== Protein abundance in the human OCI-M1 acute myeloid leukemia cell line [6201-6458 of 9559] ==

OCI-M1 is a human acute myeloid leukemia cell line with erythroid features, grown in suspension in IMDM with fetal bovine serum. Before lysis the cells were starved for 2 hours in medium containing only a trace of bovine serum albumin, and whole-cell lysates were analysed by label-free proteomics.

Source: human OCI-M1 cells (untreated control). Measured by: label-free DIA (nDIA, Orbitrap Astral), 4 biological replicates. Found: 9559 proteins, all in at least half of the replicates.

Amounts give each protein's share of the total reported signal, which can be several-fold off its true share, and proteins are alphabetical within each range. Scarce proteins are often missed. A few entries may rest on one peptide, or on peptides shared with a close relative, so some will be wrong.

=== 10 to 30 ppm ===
- BORCS6, BLOC-1-related complex subunit 6
- CAMK1D, Calcium/calmodulin-dependent protein kinase type 1D
- D2HGDH, D-2-hydroxyglutarate dehydrogenase, mitochondrial
- NCOA4, Nuclear receptor coactivator 4
- NDOR1, NADPH-dependent diflavin oxidoreductase 1
- POMGNT1, Protein O-linked-mannose beta-1,2-N-acetylglucosaminyltransferase 1
- RASAL3, RAS protein activator like-3
- REEP3, Receptor expression-enhancing protein 3
- RNF113A, E3 ubiquitin-protein ligase RNF113A
- SGO2, Shugoshin 2
- SLC39A11, Zinc transporter ZIP11
- TANK, TRAF family member-associated NF-kappa-B activator
- UBIAD1, UbiA prenyltransferase domain-containing protein 1
- XPR1, Solute carrier family 53 member 1

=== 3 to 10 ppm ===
- ABHD17B, Alpha/beta hydrolase domain-containing protein 17B
- ACAP3, Arf-GAP with coiled-coil, ANK repeat and PH domain-containing protein 3
- ADD2, Beta-adducin
- ADGRE2, Adhesion G protein-coupled receptor E2
- AHDC1, Transcription factor Gibbin
- AKAP13, A-kinase anchor protein 13
- ALDH1A2, Retinal dehydrogenase 2
- ALDH3B1, Aldehyde dehydrogenase family 3 member B1
- ALKBH4, Alpha-ketoglutarate-dependent dioxygenase alkB homolog 4
- ALS2, Alsin
- ANKRD13D, Ankyrin repeat domain-containing protein 13D
- AP4B1, AP-4 complex subunit beta-1
- AP4E1, AP-4 complex subunit epsilon-1
- APOL1, Apolipoprotein L1
- ARHGAP22, Rho GTPase-activating protein 22
- ARID3A, AT-rich interactive domain-containing protein 3A
- ARK2N, Protein ARK2N
- ARMC9, LisH domain-containing protein ARMC9
- ASB6, Ankyrin repeat and SOCS box protein 6
- ASXL2, Putative Polycomb group protein ASXL2
- ATF6, Cyclic AMP-dependent transcription factor ATF-6 alpha
- ATP11A, Phospholipid-transporting ATPase IH
- ATP13A3, Polyamine-transporting ATPase 13A3
- AXL, Tyrosine-protein kinase receptor UFO
- BARD1, BRCA1-associated RING domain protein 1
- BLTP3B, Bridge-like lipid transfer protein family member 3B
- BMP7, Bone morphogenetic protein 7
- BRPF3, Bromodomain and PHD finger-containing protein 3
- C1orf198, Uncharacterized protein C1orf198
- C4orf33, UPF0462 protein C4orf33
- CA13, Carbonic anhydrase 13
- CALCOCO1, Calcium-binding and coiled-coil domain-containing protein 1
- CAMKK2, Calcium/calmodulin-dependent protein kinase kinase 2
- CAMKMT, Calmodulin-lysine N-methyltransferase
- CARD8, Caspase recruitment domain-containing protein 8
- CBX2, Chromobox protein homolog 2
- CCNC, Cyclin-C
- CCNL2, Cyclin-L2
- CDC42EP2, Cdc42 effector protein 2
- CDK13, Cyclin-dependent kinase 13
- CDKN2B, Cyclin-dependent kinase 4 inhibitor B
- CEBPB, CCAAT/enhancer-binding protein beta
- CENPE, Centromere-associated protein E
- CENPN, Centromere protein N
- CENPQ, Centromere protein Q
- CEP78, Centrosomal protein of 78 kDa
- CFAP36, Cilia- and flagella-associated protein 36
- CFAP410, Cilia- and flagella-associated protein 410
- CFTR, Cystic fibrosis transmembrane conductance regulator
- CHST14, Carbohydrate sulfotransferase 14
- CKAP2L, Cytoskeleton-associated protein 2-like
- CLCN4, H(+)/Cl(-) exchange transporter 4
- CLCN5, H(+)/Cl(-) exchange transporter 5
- CLCN6, H(+)/Cl(-) exchange transporter 6
- CLN3, Battenin
- CLSPN, Claspin
- CNTNAP1, Contactin-associated protein 1
- CNTRL, Centriolin
- COL12A1, Collagen alpha-1(XII) chain
- COX11, Cytochrome c oxidase assembly protein COX11, mitochondrial
- COX14, Cytochrome c oxidase assembly protein COX14
- CRTC1, CREB-regulated transcription coactivator 1
- CTDNEP1, CTD nuclear envelope phosphatase 1
- CYB561D2, Transmembrane reductase CYB561D2
- CYP7B1, Cytochrome P450 7B1
- DAGLB, Diacylglycerol lipase-beta
- DCAF15, DDB1- and CUL4-associated factor 15
- DCAF5, DDB1- and CUL4-associated factor 5
- DDHD1, Phospholipase DDHD1
- DDX12P, Putative ATP-dependent DNA helicase DDX12
- DDX43, Probable ATP-dependent RNA helicase DDX43
- DHRS11, Dehydrogenase/reductase SDR family member 11
- DHRS13, Dehydrogenase/reductase SDR family member 13
- DHX32, Putative pre-mRNA-splicing factor ATP-dependent RNA helicase DHX32
- DPP8, Dipeptidyl peptidase 8
- DPY19L1, Protein C-mannosyl-transferase DPY19L1
- DPY19L4, Probable C-mannosyltransferase DPY19L4
- DUSP11, RNA/RNP complex-1-interacting phosphatase
- DVL1, Segment polarity protein dishevelled homolog DVL-1
- E2F4, Transcription factor E2F4
- ENPP4, Bis(5'-adenosyl)-triphosphatase ENPP4
- EPS8, Epidermal growth factor receptor kinase substrate 8
- ERCC4, DNA repair endonuclease XPF
- EYA4, Protein phosphatase EYA4
- FAM117A, Protein FAM117A
- FANCA, Fanconi anemia group A protein
- FBXL19, F-box/LRR-repeat protein 19
- FBXO6, F-box only protein 6
- FCGR2A, Low affinity immunoglobulin gamma Fc region receptor II-a
- FIZ1, Flt3-interacting zinc finger protein 1
- FKBP7, Peptidyl-prolyl cis-trans isomerase FKBP7
- FNDC3B, Fibronectin type III domain-containing protein 3B
- GDE1, Glycerophosphodiester phosphodiesterase 1
- GFOD2, Glucose-fructose oxidoreductase domain-containing protein 2
- GGT1, Glutathione hydrolase 1 proenzyme
- GGT7, Glutathione hydrolase 7
- GPAM, Glycerol-3-phosphate acyltransferase 1, mitochondrial
- GPR180, Integral membrane protein GPR180
- GRK3, G protein-coupled receptor kinase 3
- GXYLT1, Glucoside xylosyltransferase 1
- H2AC18, Histone H2A type 2-A
- HAUS2, HAUS augmin-like complex subunit 2
- HAUS3, HAUS augmin-like complex subunit 3
- HDAC5, Histone deacetylase 5
- HDAC8, Histone deacetylase 8
- HGD, Homogentisate 1,2-dioxygenase
- HLA-DQB1, HLA class II histocompatibility antigen, DQ beta 1 chain
- HMX3, Homeobox protein HMX3
- HOXB4, Homeobox protein Hox-B4
- HOXB9, Homeobox protein Hox-B9
- HYCC1, Hyccin
- IFRD1, Interferon-related developmental regulator 1
- IGSF3, Immunoglobulin superfamily member 3
- IKZF1, DNA-binding protein Ikaros
- INPP5K, Inositol polyphosphate 5-phosphatase K
- JMY, Junction-mediating and -regulatory protein
- JUP, Junction plakoglobin
- KBTBD7, Kelch repeat and BTB domain-containing protein 7
- KCNH2, Voltage-gated inwardly rectifying potassium channel KCNH2
- KCT2, Keratinocyte-associated transmembrane protein 2
- KCTD10, BTB/POZ domain-containing adapter for CUL3-mediated RhoA degradation protein 3
- KRT13, Keratin, type I cytoskeletal 13
- L3MBTL2, Lethal(3)malignant brain tumor-like protein 2
- LARP1B, La-related protein 1B
- LIMS2, LIM and senescent cell antigen-like-containing domain protein 2
- LMBRD1, Lysosomal cobalamin transport escort protein LMBD1
- LRP10, Low-density lipoprotein receptor-related protein 10
- LRRC8C, Volume-regulated anion channel subunit LRRC8C
- LY6E, Lymphocyte antigen 6E
- MAST2, Microtubule-associated serine/threonine-protein kinase 2
- MCUB, Calcium uniporter regulatory subunit MCUb, mitochondrial
- MIB1, E3 ubiquitin-protein ligase MIB1
- MICALL2, MICAL-like protein 2
- MITD1, MIT domain-containing protein 1
- MOCS3, Adenylyltransferase and sulfurtransferase MOCS3
- MRTFA, Myocardin-related transcription factor A
- MSRA, Mitochondrial peptide methionine sulfoxide reductase
- MTG1, Mitochondrial ribosome-associated GTPase 1
- MYC, Myc proto-oncogene protein
- MYO1A, Unconventional myosin-Ia
- MYO6, Unconventional myosin-VI
- MYOF, Myoferlin
- NBEAL1, Neurobeachin-like protein 1
- NEK1, Serine/threonine-protein kinase Nek1
- NEXN, Nexilin
- NR4A3, Nuclear receptor subfamily 4 group A member 3
- NUS1, Dehydrodolichyl diphosphate synthase complex subunit NUS1
- OAS1, 2'-5'-oligoadenylate synthase 1
- OSTM1, Osteopetrosis-associated transmembrane protein 1
- OVCA2, Esterase OVCA2
- PARD3, Partitioning defective 3 homolog
- PASK, PAS domain-containing serine/threonine-protein kinase
- PGAP4, GPI-N-acetylgalactosamine transferase PGAP4
- PGS1, CDP-diacylglycerol--glycerol-3-phosphate 3-phosphatidyltransferase, mitochondrial
- PIBF1, Progesterone-induced-blocking factor 1
- PMM1, Phosphomannomutase 1
- POT1, Protection of telomeres protein 1
- PPM1H, Protein phosphatase 1H
- PRDM2, PR domain zinc finger protein 2
- PRMT6, Protein arginine N-methyltransferase 6
- PROCR, Endothelial protein C receptor
- PRR3, Proline-rich protein 3
- PRRC2B, Protein PRRC2B
- PTCD2, Pentatricopeptide repeat-containing protein 2, mitochondrial
- PTK7, Inactive tyrosine-protein kinase 7
- PTPN22, Tyrosine-protein phosphatase non-receptor type 22
- PYROXD1, Pyridine nucleotide-disulfide oxidoreductase domain-containing protein 1
- RAB1C, Putative Ras-related protein Rab-1C
- RBIS, Ribosomal biogenesis factor
- RBKS, Ribokinase
- RBM45, RNA-binding protein 45
- RC3H1, Roquin-1
- RERE, Arginine-glutamic acid dipeptide repeats protein
- RFTN1, Raftlin
- RGS3, Regulator of G-protein signaling 3
- RNF138, E3 ubiquitin-protein ligase RNF138
- RNF149, E3 ubiquitin-protein ligase RNF149
- RPP21, Ribonuclease P protein subunit p21
- SCAMP4, Secretory carrier-associated membrane protein 4
- SELENOO, Protein adenylyltransferase SelO, mitochondrial
- SERINC1, Serine incorporator 1
- SERPINB9, Serpin B9
- SERPINE2, Glia-derived nexin
- SH3PXD2A, SH3 and PX domain-containing protein 2A
- SIKE1, Suppressor of IKBKE 1
- SKA2, Spindle and kinetochore-associated protein 2
- SLC12A5, Solute carrier family 12 member 5
- SLC20A2, Sodium-dependent phosphate transporter 2
- SLC25A44, Solute carrier family 25 member 44
- SLC30A6, Zinc transporter 6
- SLC7A6OS, Probable RNA polymerase II nuclear localization protein SLC7A6OS
- SMYD2, N-lysine methyltransferase SMYD2
- SNX14, Sorting nexin-14
- SOCS2, Suppressor of cytokine signaling 2
- SPPL2B, Signal peptide peptidase-like 2B
- SPRYD3, SPRY domain-containing protein 3
- SPTB, Spectrin beta chain, erythrocytic
- STAMBPL1, AMSH-like protease
- STARD10, START domain-containing protein 10
- STYX, Serine/threonine/tyrosine-interacting protein
- SUFU, Suppressor of fused homolog
- SUPT7L, STAGA complex 65 subunit gamma
- TAB2, TGF-beta-activated kinase 1 and MAP3K7-binding protein 2
- TAF4, Transcription initiation factor TFIID subunit 4
- TCTN2, Tectonic-2
- TECPR1, Tectonin beta-propeller repeat-containing protein 1
- TFAP4, Transcription factor AP-4
- TICRR, Treslin
- TIPIN, TIMELESS-interacting protein
- TMEM115, Transmembrane protein 115
- TMEM131L, Transmembrane protein 131-like
- TMEM38B, Trimeric intracellular cation channel type B
- TMEM68, DGAT1/2-independent enzyme synthesizing storage lipids
- TMEM9, Proton-transporting V-type ATPase complex assembly regulator TMEM9
- TOR2A, Torsin-2A
- TRDMT1, tRNA (cytosine(38)-C(5))-methyltransferase
- TRIM15, E3 ubiquitin-protein ligase TRIM15
- TRIM44, Tripartite motif-containing protein 44
- TRIOBP, TRIO and F-actin-binding protein
- TRMT13, tRNA:m(4)X modification enzyme TRM13 homolog
- TTPAL, Alpha-tocopherol transfer protein-like
- UBE3D, E3 ubiquitin-protein ligase E3D
- UEVLD, Ubiquitin-conjugating enzyme E2 variant 3
- UNC93B1, Protein unc-93 homolog B1
- UPF3A, Regulator of nonsense transcripts 3A
- USP1, Ubiquitin carboxyl-terminal hydrolase 1
- USP42, Ubiquitin carboxyl-terminal hydrolase 42
- USP6NL, USP6 N-terminal-like protein
- WDR45, WD repeat domain phosphoinositide-interacting protein 4
- WDR59, GATOR2 complex protein WDR59
- WDR7, WD repeat-containing protein 7
- WIPF2, WAS/WASL-interacting protein family member 2
- ZBTB11, Zinc finger and BTB domain-containing protein 11
- ZBTB40, Zinc finger and BTB domain-containing protein 40
- ZDHHC17, Palmitoyltransferase ZDHHC17
- ZFYVE26, Zinc finger FYVE domain-containing protein 26
- ZHX1, Zinc fingers and homeoboxes protein 1
- ZNF106, Zinc finger protein 106
- ZNF24, Zinc finger protein 24
- ZNF451, E3 SUMO-protein ligase ZNF451
- ZNF512B, Zinc finger protein 512B
- ZNF574, Zinc finger protein 574
- ZNF668, Zinc finger protein 668
- ZNHIT3, Zinc finger HIT domain-containing protein 3